Heart proteome of male mice across diet-induced obesity and weight loss (1 to 234 of 4920)

Whole hearts were taken from male mice made obese on a high-calorie diet and at later points after weight loss, lysed in detergent and measured by data-independent acquisition mass spectrometry. All diet and timepoint groups are pooled here to describe the heart proteome in general.

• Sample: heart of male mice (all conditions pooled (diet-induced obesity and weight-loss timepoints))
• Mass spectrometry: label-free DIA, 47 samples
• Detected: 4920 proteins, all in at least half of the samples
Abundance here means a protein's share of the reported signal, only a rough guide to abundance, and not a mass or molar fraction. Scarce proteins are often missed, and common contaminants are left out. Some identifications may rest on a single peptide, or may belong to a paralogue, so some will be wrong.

1. Myh6 – Myosin-6 [34000 ppm]
2. Myl3 – Myosin light chain 3 [30000 ppm]
3. Atp5f1b – ATP synthase F(1) complex catalytic subunit beta, mitochondrial [24000 ppm]
4. Atp5f1a – ATP synthase F(1) complex subunit alpha, mitochondrial [23000 ppm]
5. Myl2 – Myosin regulatory light chain 2, ventricular/cardiac muscle isoform [22000 ppm]
6. Hbb-b1 – Hemoglobin subunit beta-1 [22000 ppm]
7. Slc25a5 – ADP/ATP translocase 2 [21000 ppm]
8. Slc25a4 – ADP/ATP translocase 1 [19000 ppm]
9. Fabp3 – Fatty acid-binding protein, heart [15000 ppm]
10. Mdh2 – Malate dehydrogenase, mitochondrial [11000 ppm]
11. Mb – Myoglobin [11000 ppm]
12. Hba – Hemoglobin subunit alpha [9900 ppm]
13. Gapdh – Glyceraldehyde-3-phosphate dehydrogenase [8900 ppm]
14. Aco2 – Aconitate hydratase, mitochondrial [8900 ppm]
15. Cs – Citrate synthase, mitochondrial [8700 ppm]
16. Slc25a3 – Solute carrier family 25 member 3 [7700 ppm]
17. Etfb – Electron transfer flavoprotein subunit beta [7400 ppm]
18. Tpm3 – Tropomyosin alpha-3 chain [7400 ppm]
19. Tpm1 – Tropomyosin alpha-1 chain [7300 ppm]
20. Ckm – Creatine kinase M-type [7300 ppm]
21. Atp2a2 – Sarcoplasmic/endoplasmic reticulum calcium ATPase 2 [6900 ppm]
22. Actn2 – Alpha-actinin-2 [6800 ppm]
23. Tnnt2 – Troponin T, cardiac muscle [6700 ppm]
24. Acaa2 – 3-ketoacyl-CoA thiolase, mitochondrial [6600 ppm]
25. Got2 – Aspartate aminotransferase, mitochondrial [6500 ppm]
26. Alb – Albumin [6400 ppm]
27. Mdh1 – Malate dehydrogenase, cytoplasmic [6100 ppm]
28. Idh2 – Isocitrate dehydrogenase [NADP], mitochondrial [6100 ppm]
29. Atp5po – ATP synthase peripheral stalk subunit OSCP, mitochondrial [6000 ppm]
30. Atp5pd – ATP synthase peripheral stalk subunit d, mitochondrial [5800 ppm]
31. Cycs – Cytochrome c, somatic [5700 ppm]
32. Ndufa4 – Cytochrome c oxidase subunit NDUFA4 [5600 ppm]
33. Actg1 – Actin, cytoplasmic 2 [5400 ppm]
34. Atp5mf – ATP synthase F(0) complex subunit f, mitochondrial [5400 ppm]
35. Cox6c – Cytochrome c oxidase subunit 6C [5200 ppm]
36. Mtco2 – Cytochrome c oxidase subunit 2 [5200 ppm]
37. Ckmt2 – Creatine kinase S-type, mitochondrial [5200 ppm]
38. Acadl – Long-chain specific acyl-CoA dehydrogenase, mitochondrial [5100 ppm]
39. Atp5mg – ATP synthase F(0) complex subunit g, mitochondrial [5100 ppm]
40. Cox5a – Cytochrome c oxidase subunit 5A, mitochondrial [5000 ppm]
41. H4c1 – Histone H4 [4800 ppm]
42. Etfa – Electron transfer flavoprotein subunit alpha, mitochondrial [4800 ppm]
43. Myh1 – Myosin-1 [4800 ppm]
44. Atp5pb – ATP synthase peripheral stalk subunit b, mitochondrial [4700 ppm]
45. Uqcrc2 – Cytochrome b-c1 complex subunit 2, mitochondrial [4600 ppm]
46. Cox4i1 – Cytochrome c oxidase subunit 4 isoform 1, mitochondrial [4600 ppm]
47. Atp5f1c – ATP synthase F(1) complex subunit gamma, mitochondrial [4500 ppm]
48. Pdha1 – Pyruvate dehydrogenase E1 component subunit alpha, somatic form, mitochondrial [4300 ppm]
49. Hadha – Trifunctional enzyme subunit alpha, mitochondrial [4100 ppm]
50. Hadhb – Trifunctional enzyme subunit beta, mitochondrial [4000 ppm]
51. Myh8 – Myosin-8 [3900 ppm]
52. Uqcrb – Cytochrome b-c1 complex subunit 7 [3900 ppm]
53. Tnni3 – Troponin I, cardiac muscle [3800 ppm]
54. Decr1 – 2,4-dienoyl-CoA reductase [(3E)-enoyl-CoA-producing], mitochondrial [3800 ppm]
55. H2bc7/H2bc14/H2bc3/… – Histone H2B type 1-F/J/L [3800 ppm]
56. Sod2 – Superoxide dismutase [Mn], mitochondrial [3500 ppm]
57. Mybpc3 – Myosin-binding protein C, cardiac-type [3300 ppm]
58. Cyc1 – Cytochrome c1, heme protein, mitochondrial [3300 ppm]
59. Idh3a – Isocitrate dehydrogenase [NAD] subunit alpha, mitochondrial [3300 ppm]
60. Pdhb – Pyruvate dehydrogenase E1 component subunit beta, mitochondrial [3200 ppm]
61. Cryab – Alpha-crystallin B chain [3100 ppm]
62. Sdha – Succinate dehydrogenase [ubiquinone] flavoprotein subunit, mitochondrial [3000 ppm]
63. Des – Desmin [3000 ppm]
64. Hadh – Hydroxyacyl-coenzyme A dehydrogenase, mitochondrial [3000 ppm]
65. Aldoa – Fructose-bisphosphate aldolase A [3000 ppm]
66. Ndufs1 – NADH-ubiquinone oxidoreductase 75 kDa subunit, mitochondrial [3000 ppm]
67. Acadm – Medium-chain specific acyl-CoA dehydrogenase, mitochondrial [2900 ppm]
68. Atp5mk – ATP synthase F(0) complex subunit k, mitochondrial [2900 ppm]
69. H2ax – Histone H2AX [2900 ppm]
70. Cox6b1 – Cytochrome c oxidase subunit 6B1 [2900 ppm]
71. Ldhb – L-lactate dehydrogenase B chain [2800 ppm]
72. Slc25a31 – ADP/ATP translocase 4 [2800 ppm]
73. Pkm – Pyruvate kinase PKM [2800 ppm]
74. Acadvl – Very long-chain specific acyl-CoA dehydrogenase, mitochondrial [2800 ppm]
75. Tnnc1 – Troponin C, slow skeletal and cardiac muscles [2800 ppm]
76. Srl – Sarcalumenin [2700 ppm]
77. Ogdh – 2-oxoglutarate dehydrogenase complex component E1 [2600 ppm]
78. H3-5/H3-3a – Histone H3.3C [2600 ppm]
79. Csrp3 – Cysteine and glycine-rich protein 3 [2600 ppm]
80. Ndufa10 – NADH dehydrogenase [ubiquinone] 1 alpha subcomplex subunit 10, mitochondrial [2600 ppm]
81. Slc25a11 – Mitochondrial 2-oxoglutarate/malate carrier protein [2600 ppm]
82. Uqcrfs1 – Cytochrome b-c1 complex subunit Rieske, mitochondrial [2500 ppm]
83. Prdx5 – Peroxiredoxin-5, mitochondrial [2500 ppm]
84. Ndufa13 – NADH dehydrogenase [ubiquinone] 1 alpha subcomplex subunit 13 [2500 ppm]
85. Nnt – NAD(P) transhydrogenase, mitochondrial [2400 ppm]
86. Uqcrc1 – Cytochrome b-c1 complex subunit 1, mitochondrial [2400 ppm]
87. Acat1 – Acetyl-CoA acetyltransferase, mitochondrial [2400 ppm]
88. Got1 – Aspartate aminotransferase, cytoplasmic [2300 ppm]
89. Sucla2 – Succinate--CoA ligase [ADP-forming] subunit beta, mitochondrial [2300 ppm]
90. Vdac1 – Non-selective voltage-gated ion channel VDAC1 [2300 ppm]
91. Eef1a2 – Elongation factor 1-alpha 2 [2300 ppm]
92. Acsl1 – Long-chain-fatty-acid--CoA ligase 1 [2200 ppm]
93. Sdhb – Succinate dehydrogenase [ubiquinone] iron-sulfur subunit, mitochondrial [2200 ppm]
94. Uqcr10 – Cytochrome b-c1 complex subunit 9 [2200 ppm]
95. Ldha – L-lactate dehydrogenase A chain [2200 ppm]
96. Eno3 – Beta-enolase [2200 ppm]
97. Crip2 – Cysteine-rich protein 2 [2200 ppm]
98. Atp2a1 – Sarcoplasmic/endoplasmic reticulum calcium ATPase 1 [2200 ppm]
99. Ndufa2 – NADH dehydrogenase [ubiquinone] 1 alpha subcomplex subunit 2 [2200 ppm]
100. Vdac2 – Non-selective voltage-gated ion channel VDAC2 [2200 ppm]
101. Ubb/Ubc/Rps27a/… – Polyubiquitin-B [2200 ppm]
102. Etfdh – Electron transfer flavoprotein-ubiquinone oxidoreductase, mitochondrial [2200 ppm]
103. Nipsnap2 – Protein NipSnap homolog 2 [2100 ppm]
104. H1-3 – Histone H1.3 [2100 ppm]
105. Eci1 – Enoyl-CoA delta isomerase 1, mitochondrial [2100 ppm]
106. Fabp4 – Fatty acid-binding protein, adipocyte [2100 ppm]
107. Eno1 – Alpha-enolase [2100 ppm]
108. Vim – Vimentin [2100 ppm]
109. Cox5b – Cytochrome c oxidase subunit 5B, mitochondrial [2000 ppm]
110. Uqcrq – Cytochrome b-c1 complex subunit 8 [2000 ppm]
111. Fh – Fumarate hydratase, mitochondrial [2000 ppm]
112. Pgam2 – Phosphoglycerate mutase 2 [2000 ppm]
113. Dlat – Dihydrolipoyllysine-residue acetyltransferase component of pyruvate dehydrogenase complex, mitochondrial [2000 ppm]
114. Prdx3 – Thioredoxin-dependent peroxide reductase, mitochondrial [1900 ppm]
115. Ndufa8 – NADH dehydrogenase [ubiquinone] 1 alpha subcomplex subunit 8 [1900 ppm]
116. Atp5me – ATP synthase F(0) complex subunit e, mitochondrial [1900 ppm]
117. Atp5f1d – ATP synthase F(1) complex subunit delta, mitochondrial [1900 ppm]
118. Dlst – Dihydrolipoyllysine-residue succinyltransferase component of 2-oxoglutarate dehydrogenase complex, mitochondrial [1800 ppm]
119. H2ac20/Hist2h2aa1 – Histone H2A type 2-C [1800 ppm]
120. Vdac3 – Non-selective voltage-gated ion channel VDAC3 [1800 ppm]
121. Ndufv1 – NADH dehydrogenase [ubiquinone] flavoprotein 1, mitochondrial [1800 ppm]
122. Ldb3 – LIM domain-binding protein 3 [1800 ppm]
123. Pygm – Glycogen phosphorylase, muscle form [1800 ppm]
124. Ndrg2 – Protein NDRG2 [1700 ppm]
125. Hspa8 – Heat shock cognate 71 kDa protein [1700 ppm]
126. Ndufa9 – NADH dehydrogenase [ubiquinone] 1 alpha subcomplex subunit 9, mitochondrial [1700 ppm]
127. Pln – Phospholamban [1700 ppm]
128. Tpi1 – Triosephosphate isomerase [1700 ppm]
129. Nme2 – Nucleoside diphosphate kinase B [1700 ppm]
130. Acot13 – Acyl-coenzyme A thioesterase 13 [1700 ppm]
131. Pias2 – E3 SUMO-protein ligase PIAS2 [1600 ppm]
132. Hspe1 – 10 kDa heat shock protein, mitochondrial [1600 ppm]
133. Psmd4 – 26S proteasome non-ATPase regulatory subunit 4 [1600 ppm]
134. Ndufs2 – NADH dehydrogenase [ubiquinone] iron-sulfur protein 2, mitochondrial [1600 ppm]
135. Hspa2 – Heat shock-related 70 kDa protein 2 [1600 ppm]
136. Cox7a1 – Cytochrome c oxidase subunit 7A1, mitochondrial [1600 ppm]
137. Hspd1 – 60 kDa heat shock protein, mitochondrial [1500 ppm]
138. Ndufs3 – NADH dehydrogenase [ubiquinone] iron-sulfur protein 3, mitochondrial [1500 ppm]
139. Suclg1 – Succinate--CoA ligase [ADP/GDP-forming] subunit alpha, mitochondrial [1500 ppm]
140. Myh7 – Myosin-7 [1500 ppm]
141. Sod1 – Superoxide dismutase [Cu-Zn] [1400 ppm]
142. Ivd – Isovaleryl-CoA dehydrogenase, mitochondrial [1400 ppm]
143. Gatd3 – Glutamine amidotransferase-like class 1 domain-containing protein 3, mitochondrial [1400 ppm]
144. Myom1 – Myomesin-1 [1400 ppm]
145. Sepsecs – O-phosphoseryl-tRNA(Sec) selenium transferase [1400 ppm]
146. Ak1 – Adenylate kinase isoenzyme 1 [1400 ppm]
147. Tufm – Elongation factor Tu, mitochondrial [1400 ppm]
148. Gstm7 – Glutathione S-transferase Mu 7 [1400 ppm]
149. Uqcr11 – Cytochrome b-c1 complex subunit 10 [1300 ppm]
150. Ndufs7 – NADH dehydrogenase [ubiquinone] iron-sulfur protein 7, mitochondrial [1300 ppm]
151. Casq2 – Calsequestrin-2 [1300 ppm]
152. Cd36 – Platelet glycoprotein 4 [1300 ppm]
153. Dld – Dihydrolipoyl dehydrogenase, mitochondrial [1300 ppm]
154. Atp5pf – ATP synthase peripheral stalk subunit F6, mitochondrial [1300 ppm]
155. Ttn – Titin [1200 ppm]
156. Ndufb6 – NADH dehydrogenase [ubiquinone] 1 beta subcomplex subunit 6 [1200 ppm]
157. Ndufb8 – NADH dehydrogenase [ubiquinone] 1 beta subcomplex subunit 8, mitochondrial [1200 ppm]
158. Coq9 – Ubiquinone biosynthesis protein COQ9, mitochondrial [1200 ppm]
159. Hsp90ab1 – Heat shock protein HSP 90-beta [1200 ppm]
160. H1-4 – Histone H1.4 [1200 ppm]
161. Ndufa7 – NADH dehydrogenase [ubiquinone] 1 alpha subcomplex subunit 7 [1200 ppm]
162. Tuba1b – Tubulin alpha-1B chain [1200 ppm]
163. Slc25a13 – Electrogenic aspartate/glutamate antiporter SLC25A13, mitochondrial [1200 ppm]
164. Ndufs4 – NADH dehydrogenase [ubiquinone] iron-sulfur protein 4, mitochondrial [1200 ppm]
165. Hspa9 – Stress-70 protein, mitochondrial [1200 ppm]
166. Amacr – Alpha-methylacyl-CoA racemase [1200 ppm]
167. Pgk1 – Phosphoglycerate kinase 1 [1100 ppm]
168. Atp5f1e – ATP synthase F(1) complex subunit epsilon, mitochondrial [1100 ppm]
169. Tubb4b – Tubulin beta-4B chain [1100 ppm]
170. Abcb6 – ATP-binding cassette sub-family B member 6 [1100 ppm]
171. Ndufb10 – NADH dehydrogenase [ubiquinone] 1 beta subcomplex subunit 10 [1100 ppm]
172. Pfkm – ATP-dependent 6-phosphofructokinase, muscle type [1100 ppm]
173. Echs1 – Enoyl-CoA hydratase, mitochondrial [1100 ppm]
174. Ndufb4 – NADH dehydrogenase [ubiquinone] 1 beta subcomplex subunit 4 [1100 ppm]
175. Ywhag – 14-3-3 protein gamma [1100 ppm]
176. Ndufs8 – NADH dehydrogenase [ubiquinone] iron-sulfur protein 8, mitochondrial [1000 ppm]
177. Cpt2 – Carnitine O-palmitoyltransferase 2, mitochondrial [1000 ppm]
178. Ndufb3 – NADH dehydrogenase [ubiquinone] 1 beta subcomplex subunit 3 [1000 ppm]
179. Myoz2 – Myozenin-2 [1000 ppm]
180. Ndufa12 – NADH dehydrogenase [ubiquinone] 1 alpha subcomplex subunit 12 [1000 ppm]
181. Cpt1b – Carnitine O-palmitoyltransferase 1, muscle isoform [1000 ppm]
182. Slc25a12 – Electrogenic aspartate/glutamate antiporter SLC25A12, mitochondrial [990 ppm]
183. Atp1a1 – Sodium/potassium-transporting ATPase subunit alpha-1 [990 ppm]
184. Ndufv2 – NADH dehydrogenase [ubiquinone] flavoprotein 2, mitochondrial [980 ppm]
185. Idh3g – Isocitrate dehydrogenase [NAD] subunit gamma 1, mitochondrial [950 ppm]
186. Aldh6a1 – Methylmalonate-semialdehyde/malonate-semialdehyde dehydrogenase [acylating], mitochondrial [950 ppm]
187. Immt – MICOS complex subunit Mic60 [940 ppm]
188. Bdh1 – D-beta-hydroxybutyrate dehydrogenase, mitochondrial [940 ppm]
189. Acot1 – Acyl-coenzyme A thioesterase 1 [940 ppm]
190. Pmpcb – Mitochondrial-processing peptidase subunit beta [930 ppm]
191. Ech1 – Delta(3,5)-Delta(2,4)-dienoyl-CoA isomerase, mitochondrial [930 ppm]
192. Meioc – Meiosis-specific coiled-coil domain-containing protein MEIOC [920 ppm]
193. Prdx1 – Peroxiredoxin-1 [920 ppm]
194. Ppia – Peptidyl-prolyl cis-trans isomerase A [920 ppm]
195. Ndufa6 – NADH dehydrogenase [ubiquinone] 1 alpha subcomplex subunit 6 [890 ppm]
196. Phb1 – Prohibitin 1 [880 ppm]
197. Pdlim5 – PDZ and LIM domain protein 5 [870 ppm]
198. Mpc2 – Mitochondrial pyruvate carrier 2 [860 ppm]
199. Mgst3 – Glutathione S-transferase 3, mitochondrial [850 ppm]
200. Tuba4a – Tubulin alpha-4A chain [850 ppm]
201. Acss1 – Acetyl-coenzyme A synthetase 2-like, mitochondrial [840 ppm]
202. Apoa1 – Apolipoprotein A-I [830 ppm]
203. Atp1b1 – Sodium/potassium-transporting ATPase subunit beta-1 [830 ppm]
204. Pebp1 – Phosphatidylethanolamine-binding protein 1 [810 ppm]
205. Ndufb7 – NADH dehydrogenase [ubiquinone] 1 beta subcomplex subunit 7 [800 ppm]
206. Ndufs6 – NADH dehydrogenase [ubiquinone] iron-sulfur protein 6, mitochondrial [800 ppm]
207. Oxct1 – Succinyl-CoA:3-ketoacid coenzyme A transferase 1, mitochondrial [790 ppm]
208. Samm50 – Sorting and assembly machinery component 50 homolog [780 ppm]
209. Prdx6 – Peroxiredoxin-6 [780 ppm]
210. Atp5mj – ATP synthase F(0) complex subunit j, mitochondrial [770 ppm]
211. Pdhx – Pyruvate dehydrogenase protein X component, mitochondrial [770 ppm]
212. Pygb – Glycogen phosphorylase, brain form [770 ppm]
213. Akr1b1 – Aldo-keto reductase family 1 member B1 [750 ppm]
214. Chchd3 – MICOS complex subunit Mic19 [740 ppm]
215. Ndufa1 – NADH dehydrogenase [ubiquinone] 1 alpha subcomplex subunit 1 [730 ppm]
216. Gstm1 – Glutathione S-transferase Mu 1 [730 ppm]
217. Ndufc2 – NADH dehydrogenase [ubiquinone] 1 subunit C2 [720 ppm]
218. Gsto1 – Glutathione S-transferase omega-1 [720 ppm]
219. Phb2 – Prohibitin-2 [710 ppm]
220. Mtco1 – Cytochrome c oxidase subunit 1 [710 ppm]
221. Cox6a2 – Cytochrome c oxidase subunit 6A2, mitochondrial [710 ppm]
222. Mtnd1 – NADH-ubiquinone oxidoreductase chain 1 [700 ppm]
223. Zfhx3 – Zinc finger homeobox protein 3 [690 ppm, found in 44 of 47]
224. Tf – Serotransferrin [680 ppm]
225. Anxa6 – Annexin A6 [680 ppm]
226. Selenbp1 – Methanethiol oxidase [680 ppm]
227. Ndufa5 – NADH dehydrogenase [ubiquinone] 1 alpha subcomplex subunit 5 [670 ppm]
228. Prdx2 – Peroxiredoxin-2 [670 ppm]
229. Cavin1 – Caveolae-associated protein 1 [670 ppm]
230. Mpc1 – Mitochondrial pyruvate carrier 1 [660 ppm]
231. Slc25a20 – Mitochondrial carnitine/acylcarnitine carrier protein [650 ppm]
232. Pgm1 – Phosphoglucomutase-1 [650 ppm]
233. Mrps21 – Small ribosomal subunit protein bS21m [650 ppm]
234. Aldh2 – Aldehyde dehydrogenase, mitochondrial [650 ppm]

Cardiac myosin heavy chain 6, ventricular light chain 2, cardiac troponin T and SERCA2 sit alongside a dense set of mitochondrial proteins: ATP synthase subunits, ADP/ATP translocases, cytochrome c oxidase, TCA cycle enzymes and fatty acid oxidation enzymes, reflecting the heart's oxidative metabolism. Hemoglobin and albumin come from blood within the organ.